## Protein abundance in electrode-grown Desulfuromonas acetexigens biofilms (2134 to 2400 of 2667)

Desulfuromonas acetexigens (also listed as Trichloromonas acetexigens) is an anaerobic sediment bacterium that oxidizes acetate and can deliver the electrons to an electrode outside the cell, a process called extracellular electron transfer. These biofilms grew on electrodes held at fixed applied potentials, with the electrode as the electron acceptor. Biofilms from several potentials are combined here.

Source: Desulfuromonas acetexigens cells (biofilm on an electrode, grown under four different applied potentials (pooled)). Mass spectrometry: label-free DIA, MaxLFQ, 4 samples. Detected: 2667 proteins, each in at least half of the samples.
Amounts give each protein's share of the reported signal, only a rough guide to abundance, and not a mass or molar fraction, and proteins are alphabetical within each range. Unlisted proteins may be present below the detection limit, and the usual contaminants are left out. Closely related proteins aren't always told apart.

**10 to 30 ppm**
• atpE – ATP synthase subunit c
• bioF – 8-amino-7-oxononanoate synthase
• brxF – BREX-3 system P-loop-containing protein BrxF
• cas1c – CRISPR-associated endonuclease Cas1
• cmoB – tRNA U34 carboxymethyltransferase
• cobC – Alpha-ribazole phosphatase
• cobQ – Cobyric acid synthase
• cobT – Nicotinate-nucleotide--dimethylbenzimidazole phosphoribosyltransferase
• dinB – DNA polymerase IV
• FL622_00060 – Uncharacterized protein
• FL622_00155 – dITP/XTP pyrophosphatase
• FL622_00320 – Type II toxin-antitoxin system VapC family toxin
• FL622_00325 – Type II toxin-antitoxin system Phd/YefM family antitoxin
• FL622_00495 – CRISPR-associated helicase/endonuclease Cas3
• FL622_00570 – Recombinase
• FL622_00735 – HAD family hydrolase
• FL622_00760 – AAA family ATPase
• FL622_00765 – Tetratricopeptide repeat protein
• FL622_00815 – YchJ family protein
• FL622_00820 – Cupin fold metalloprotein, WbuC family
• FL622_00855 – DUF2238 domain-containing protein
• FL622_00985 – Bax inhibitor-1/YccA family protein
• FL622_01120 – LrgB family protein
• FL622_01575 – Tetratricopeptide repeat protein
• FL622_01720 – ABC transporter permease
• FL622_01735 – Uncharacterized protein
• FL622_01800 – Efflux RND transporter permease subunit
• FL622_01820 – ChaN family lipoprotein
• FL622_02060 – Diguanylate cyclase
• FL622_02165 – Ribosomal RNA small subunit methyltransferase E
• FL622_02245 – CRISPR system precrRNA processing endoribonuclease RAMP protein Cas6
• FL622_02295 – Transcriptional regulator
• FL622_02375 – Alpha/beta hydrolase
• FL622_02385 – Hydrolase
• FL622_02430 – DUF493 domain-containing protein
• FL622_02565 – PTS system mannose/fructose/sorbose family transporter subunit IID
• FL622_02575 – PTS sugar transporter subunit IIB
• FL622_02670 – Uncharacterized protein
• FL622_02860 – Transposase
• FL622_02880 – Nucleotidyltransferase domain-containing protein
• FL622_02930 – Phosphate-binding protein
• FL622_02975 – Chemotaxis protein CheX
• FL622_03210 – Serine/threonine-protein phosphatase
• FL622_03560 – Rubrerythrin
• FL622_03565 – DUF4350 domain-containing protein
• FL622_04045 – Secreted protein
• FL622_04050 – Flagellar hook-length control protein FliK
• FL622_04135 – TIGR01212 family radical SAM protein
• FL622_04140 – DNA 3'-5' helicase
• FL622_04375 – histidine kinase
• FL622_04525 – DUF5935 domain-containing protein
• FL622_04530 – Lipopolysaccharide biosynthesis protein
• FL622_04550 – Glycosyltransferase family 2 protein
• FL622_04570 – Polysaccharide deacetylase family protein
• FL622_04580 – Polysaccharide deacetylase
• FL622_04605 – Type II toxin-antitoxin system RelE/ParE family toxin
• FL622_04610 – Arc family DNA-binding protein
• FL622_04620 – Type II toxin-antitoxin system VapC family toxin
• FL622_04625 – AbrB/MazE/SpoVT family DNA-binding domain-containing protein
• FL622_04645 – HEPN domain-containing protein
• FL622_04685 – Exosortase/archaeosortase family protein
• FL622_04760 – Uncharacterized protein
• FL622_04920 – Uncharacterized protein
• FL622_04930 – SPASM domain-containing protein
• FL622_05035 – Mercuric reductase
• FL622_05050 – S8 family peptidase
• FL622_05185 – chorismate mutase
• FL622_05245 – Phosphatase PAP2 family protein
• FL622_05330 – MarR family transcriptional regulator
• FL622_05510 – U32 family peptidase
• FL622_05605 – GPW/gp25 family protein
• FL622_05620 – LysM peptidoglycan-binding domain-containing protein
• FL622_05650 – Phage tail sheath family protein
• FL622_05660 – Carboxypeptidase regulatory-like domain-containing protein
• FL622_05680 – ATP-binding protein
• FL622_05765 – Enoyl-CoA hydratase/isomerase family protein
• FL622_05780 – 4Fe-4S ferredoxin
• FL622_05880 – Sugar transferase
• FL622_05895 – Glycosyltransferase family 2 protein
• FL622_05940 – Class I SAM-dependent methyltransferase
• FL622_05960 – Transport permease protein
• FL622_06050 – Glycosyltransferase family 39 protein
• FL622_06060 – Protein kinase domain-containing protein
• FL622_06240 – Phosphoesterase
• FL622_06325 – SLC13 family permease
• FL622_06475 – YkgJ family cysteine cluster protein
• FL622_06645 – DUF58 domain-containing protein
• FL622_06680 – DUF1016 domain-containing protein
• FL622_06690 – Restriction endonuclease subunit S
• FL622_06705 – Type I restriction enzyme endonuclease subunit
• FL622_06710 – M48 family metallopeptidase
• FL622_06800 – PilZ domain-containing protein
• FL622_06970 – Cytochrome c3 family protein
• FL622_07260 – Iron-containing alcohol dehydrogenase
• FL622_07290 – Methionyl-tRNA formyltransferase
• FL622_07335 – Flagellar protein FlgN
• FL622_07410 – HypC/HybG/HupF family hydrogenase formation chaperone
• FL622_07425 – Sigma-54-dependent Fis family transcriptional regulator
• FL622_07485 – PhnD/SsuA/transferrin family substrate-binding protein
• FL622_07490 – LamG domain-containing protein
• FL622_07495 – Pyridoxamine 5'-phosphate oxidase family protein
• FL622_07580 – Type II secretion system protein
• FL622_07610 – CopG family transcriptional regulator
• FL622_07620 – DUF1579 domain-containing protein
• FL622_07685 – Type II secretion system protein K
• FL622_07690 – Type II secretion system protein J
• FL622_07845 – Transporter
• FL622_07920 – Antitoxin
• FL622_07925 – Uncharacterized protein
• FL622_07965 – Uncharacterized protein
• FL622_07975 – Thioredoxin family protein
• FL622_08010 – DUF2339 domain-containing protein
• FL622_08060 – Type II toxin-antitoxin system RelE/ParE family toxin
• FL622_08100 – FAD:protein FMN transferase
• FL622_08130 – Response regulator
• FL622_08135 – CheW-like domain-containing protein
• FL622_08145 – protein-glutamate O-methyltransferase
• FL622_08190 – Sulfurtransferase TusA family protein
• FL622_08230 – DUF2383 domain-containing protein
• FL622_08305 – Ribosomal RNA small subunit methyltransferase E
• FL622_08315 – MBL fold metallo-hydrolase
• FL622_08390 – Nucleotidyltransferase domain-containing protein
• FL622_08545 – Beta-ketoacyl synthase
• FL622_08705 – Putative mRNA interferase YoeB
• FL622_08710 – Nucleotidyltransferase domain-containing protein
• FL622_08765 – NAD(P)/FAD-dependent oxidoreductase
• FL622_08780 – 1-acyl-sn-glycerol-3-phosphate acyltransferase
• FL622_08835 – PAS domain S-box protein
• FL622_08970 – Dabb family protein
• FL622_09000 – Restriction endonuclease subunit S
• FL622_09005 – site-specific DNA-methyltransferase (adenine-specific)
• FL622_09150 – tRNA threonylcarbamoyladenosine dehydratase
• FL622_09440 – Radical SAM protein
• FL622_09490 – VWA domain-containing protein
• FL622_09500 – Deoxyribodipyrimidine photolyase
• FL622_09565 – Cytochrome c biogenesis protein CcdA
• FL622_09720 – Iron ABC transporter permease
• FL622_09775 – DUF479 domain-containing protein
• FL622_09820 – Thioesterase family protein
• FL622_09860 – Outer membrane lipoprotein-sorting protein
• FL622_09865 – ABC transporter permease
• FL622_09870 – ABC transporter permease
• FL622_09875 – ABC transporter ATP-binding protein
• FL622_09880 – Porin
• FL622_10065 – DEAD/DEAH box helicase
• FL622_10295 – Carboxypeptidase regulatory-like domain-containing protein
• FL622_10335 – Transcriptional regulator
• FL622_10425 – Rieske (2Fe-2S) protein
• FL622_10470 – TerC family protein
• FL622_10540 – HD domain-containing protein
• FL622_10560 – Plasmid stabilization protein
• FL622_10565 – Type II toxin-antitoxin system Phd/YefM family antitoxin
• FL622_10765 – Helix-turn-helix transcriptional regulator
• FL622_10785 – BlaI/MecI/CopY family transcriptional regulator
• FL622_10845 – Lipoprotein
• FL622_10910 – Uncharacterized protein
• FL622_10915 – Response regulator transcription factor
• FL622_11075 – D-alanine--D-alanine ligase
• FL622_11145 – ABC transporter ATP-binding protein
• FL622_11250 – PAS domain-containing protein
• FL622_11265 – Dinitrogenase iron-molybdenum cofactor biosynthesis domain-containing protein
• FL622_11340 – DUF4177 domain-containing protein
• FL622_11515 – EF-P lysine aminoacylase GenX
• FL622_11525 – Radical SAM protein
• FL622_11585 – Type II toxin-antitoxin system HipA family toxin
• FL622_11650 – histidine kinase
• FL622_11705 – M48 family metallopeptidase
• FL622_11740 – histidine kinase
• FL622_11755 – Glycosyltransferase
• FL622_11780 – Class I SAM-dependent methyltransferase
• FL622_11790 – Chromosomal replication initiator protein DnaA
• FL622_11990 – 4Fe-4S dicluster domain-containing protein
• FL622_12305 – DUF2157 domain-containing protein
• FL622_12395 – Glycoside hydrolase family 3
• FL622_12410 – Type II toxin-antitoxin system VapC family toxin
• FL622_12675 – Cytochrome b
• FL622_12685 – ChbG/HpnK family deacetylase
• FL622_12730 – F0F1 ATP synthase subunit gamma
• FL622_12780 – Uncharacterized protein
• FL622_12810 – Cytochrome C
• FL622_12825 – Cytochrome C
• FL622_12885 – Putative addiction module antidote protein
• FL622_12920 – Cadherin repeat domain-containing protein
• FL622_13025 – M23 family metallopeptidase
• FL622_13070 – Type II secretion system protein
• FL622_13110 – nitrite reductase (cytochrome
• FL622_13225 – Uncharacterized protein
• FL622_13250 – Translocation/assembly module TamB
• FL622_13255 – Translocation and assembly module subunit TamA
• FL622_13315 – Energy transducer TonB
• FL622_13535 – Ribosomal RNA small subunit methyltransferase E
• FL622_13585 – ABC transporter ATP-binding protein
• FL622_13710 – Peptidase
• FL622_13785 – Uncharacterized protein
• FL622_13880 – TraR/DksA family transcriptional regulator
• FL622_13935 – Endonuclease III domain-containing protein
• FL622_14005 – Toxin HicA
• FL622_14015 – Ribbon-helix-helix protein, CopG family
• FL622_14025 – LexA family transcriptional regulator
• FL622_14060 – Transcriptional regulator
• FL622_14090 – SEC-C domain-containing protein
• FL622_14215 – MBL fold metallo-hydrolase
• FL622_14270 – 5,10-methylenetetrahydrofolate reductase
• FL622_14605 – Diguanylate cyclase
• FL622_14635 – Uncharacterized protein
• FL622_14650 – DUF2442 domain-containing protein
• FL622_14670 – Uncharacterized protein
• FL622_14760 – Cell division protein FtsL
• FL622_14960 – DUF3322 and DUF2220 domain-containing protein
• FL622_14970 – DUF4194 domain-containing protein
• FL622_15020 – DEAD/DEAH box helicase
• FL622_15140 – YaeQ family protein
• FL622_15395 – histidine kinase
• FL622_15445 – Alkylphosphonate utilization protein
• FL622_15485 – Rhomboid family intramembrane serine protease
• FL622_15520 – YeeE/YedE family protein
• FL622_15690 – Cytochrome c
• FL622_15715 – Sugar phosphate isomerase/epimerase
• FL622_15795 – Methyltransferase
• FL622_15855 – Heterodisulfide reductase subunit B
• FL622_15865 – Hydrogenase iron-sulfur subunit
• FL622_15880 – Heterodisulfide reductase subunit F
• FL622_16135 – Monovalent cation/H+ antiporter subunit D family protein
• FL622_16180 – Cation transporter
• FL622_16235 – IS1380 family transposase
• FL622_16250 – Uncharacterized protein
• FL622_16280 – Hydrogenase
• FL622_16285 – Hydrogenase
• FL622_16390 – Cytochrome C
• FL622_16510 – Helix-turn-helix domain-containing protein
• FL622_16660 – ATP-binding protein
• FL622_16665 – YitT family protein
• FL622_16695 – ABC transporter ATP-binding protein
• FL622_16850 – 2-hydroxyglutaryl-CoA dehydratase
• FL622_16945 – Precorrin-8X methylmutase
• FL622_17020 – Cobalamin biosynthesis protein CbiG
• FL622_17255 – IS66 family transposase
• flhB – Flagellar biosynthetic protein FlhB
• fliG – Flagellar motor switch protein FliG
• gspI – Type II secretion system protein I
• hrpB – ATP-dependent helicase HrpB
• hypE – Hydrogenase expression/formation protein HypE
• mltG – Endolytic murein transglycosylase
• modA – Molybdate ABC transporter substrate-binding protein
• nfi – Endonuclease V
• pdxA – 4-hydroxythreonine-4-phosphate dehydrogenase
• pgaC – Poly-beta-1,6-N-acetyl-D-glucosamine synthase
• phnD – Phosphate/phosphite/phosphonate ABC transporter substrate-binding protein
• phoU – Phosphate-specific transport system accessory protein PhoU
• queA – S-adenosylmethionine:tRNA ribosyltransferase-isomerase
• recF – DNA replication and repair protein RecF
• recQ – DNA helicase
• recX – Regulatory protein RecX
• rnc – Ribonuclease 3
• rnhA – Ribonuclease H
• sbcD – Nuclease SbcCD subunit D
• srkA – Stress response kinase A
• sulP – Sulfate permease
• tadA – tRNA-specific adenosine deaminase
• thiE – Thiamine-phosphate synthase
• thiF – Sulfur carrier protein ThiS adenylyltransferase ThiF
• thiH – 2-iminoacetate synthase ThiH
• tmcAL – tRNA(Met) cytidine acetate ligase
• tsaE – tRNA threonylcarbamoyladenosine biosynthesis protein TsaE
• ttcA – tRNA-cytidine(32) 2-sulfurtransferase
• xerD – Tyrosine recombinase XerD
• zupT – Zinc transporter ZupT